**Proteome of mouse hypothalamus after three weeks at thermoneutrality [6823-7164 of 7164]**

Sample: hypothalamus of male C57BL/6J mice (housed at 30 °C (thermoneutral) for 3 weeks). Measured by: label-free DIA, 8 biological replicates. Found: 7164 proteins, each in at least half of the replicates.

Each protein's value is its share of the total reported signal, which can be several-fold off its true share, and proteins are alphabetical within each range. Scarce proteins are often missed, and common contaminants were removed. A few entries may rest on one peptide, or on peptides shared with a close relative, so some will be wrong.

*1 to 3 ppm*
Abcc9; Abl1; Aif1; Alg3; Anapc15; Ankrd27; Ap5z1; Arhgef28; Ascc3; Bacc1; Brat1; Brd2; Btbd9; C1qtnf5; Casc3.
Cfb; Chrnb2; Chst12; Ckmt2; Col12a1; Col25a1; Ctnnbip1; Dap; Dbr1; Dcaf1; Dcxr; Dennd6b; Dhrs3; Dicer1; Dixdc1.
Dnajb13; Dnajb9; Dop1b; Dpf3; Dusp12; Dusp14; Dvl3; Dysf; Eml3; Faap100; Faim2; Fam107b; Fbxw5; Fhl2; Fkbp10/Fkbp9.
Fyco1; Fzd3; Gatad2a; Gdap2; Golim4; Gpam; Hdac9; Igtp; Immp1l; Irs4; Islr; Kcnb1; Kcnh7; Kctd7; Krtcap2.
Ldb3; Lpin1; Mapkbp1; Med15; Med23; Mrtfa; Mup18/Mup17/Mup6/…; Nelfe; Neu4; Nle1; Nmnat3; Npas3; Nradd; Nup188; Pak4.
Peg10; Phip; Phlda3; Pias1; Pik3c2a; Plcd3; Ppp1r3e; Psme4; Ptpn3; UPF0461 protein C5orf24 homolog (Q80X32); UPF0415 protein C7orf25 homolog (Q91WD4); R3hcc1; Rab11fip1; Rbpms; Rerg.
Rigi; Rnaseh2c; Rnft2; Rp1; Rsph3a/Rsph3b; Scnm1; Shprh; Sirt4; Slc10a4; Slc18a3; Slc2a6; Slx9; Smg6; Smim14; Sppl2a.
Susd4; Thsd7b; Tlk2; Tmed1; Tmem108; Tmem117; Tmem25; Tmem59l; Tnks; Trak1; Trub1; Tspan14; Tspan33; Tulp4; Unc5b.
Vav1/Vav3; Vhl; Vwf; Xdh; Xpc; Yod1; Zcrb1.

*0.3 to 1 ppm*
Abcd4; Actr5; Acvr2a; Adra2a; Afm; Amz2; Ankrd55; Aptx; Arap1; Arfrp1; Asb1.
Asb6; Atn1; Azgp1; B3galt1; B4galt3; Ca7; Cbr2; Cd14; Cep120; Cerk; Cfap410.
Cgn; Cgnl1; Chst10; Cimip2c; Cplx3; Dcdc2; Ddx28; Ddx56; Dhx32; Dlg5; Dnaaf5.
Dok7; Dpf1; Ehbp1l1; Eif1ad; Emcn; Entrep2; Fam163b; Fam174a; Fam76a; Fchsd1; Fem1b.
Fhl3; Flcn; Flrt2; Gemin6; Gjb1; Gpatch8; Gpr155; Gpr89; Grik5; Gulp1; Heatr6.
Ift43; Igdcc4; Kcnk4; Kifc3; Klhl13; Krt7; Leprot; Macir; Man2a1/Man2a2; Mast4; Mbnl1.
Med14; Med22; Men1; Mindy4; Mnat1; Nell1; Nfkb1; Nhej1; Nipbl; Nprl2; Ntn1.
Ormdl1; Osbpl3; Pafah2; Pcnx3; Pcolce; Peli1; Pex12; Phf6; Pkp2; Polr1d; Pop7.
Ppdpf; Ppil2; Ppp1r18; Prkcq; Prr18; Psmg4; Ptpn12; UPF0489 protein C5orf22 homolog (Q8BGC1); Rad50; Ralgps2; Rassf4.
Rbm45; Rchy1; Rcn3; Rfesd; Rhbdf1; Rhoq; Rhpn2; Rit1; Rnd2; Rpp25; Rpusd2.
Rpusd3; Rrm1; Rrn3; Rspry1; Sbspon; Shh; Slc36a1; Slc41a1; Slc46a1; Slit2; Smarcad1.
Smim1; Smoc1; Snupn; Snx10; Sox8/Sox9/Sox10; Spry4; Stard13; Stat2; Steep1; Stk16; Surf2.
Svil; Synj2; Taf7; Tbpl1; Tctn1; Tctn2; Tctn3; Telo2; Tle4; Tlnrd1; Tm7sf3.
Tmem120a; Tmem267; Tmem50a; Tmf1; Trim33; Trim42; Trim44; Triobp; Trmt11; Tspan31; Ulk2.
Urb1; Utp14a/Utp14b; Virma; Vwa5b2; Yap1; Zcchc12; Zdhhc21; Zhx2; Znf24; Znf280d; Znf771.

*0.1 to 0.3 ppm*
Abtb2; Ak7; Apaf1; Atp7b; Atrnl1; Bcl7a; Casq2; Clock; Cox6a2; Dlc1.
Echdc2; Fads3/Fads2; Inpp5k; Itgb1bp1; Kirrel1; Lingo3; Lmcd1; Mmtag2; Morf4l2; Nfatc2.
Otud7a; Pex10; Pus7; Rtl6; Rtn4rl1; Slc35d3; Slc48a1; Srebf2; Strip2; Szt2.
Tbkbp1; Tes; Thbd; Tmem240; Tmem51; Tmtc1; Ttc17; Tti2; Tubgcp5; Tut1.
Ulk1; Uqcc5; Zic1/Zic2/Zic3/….

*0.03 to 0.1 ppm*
Armcx1; Cep20; Cmtm3; Lypd6b; Meaf6; Rlim; Traf2.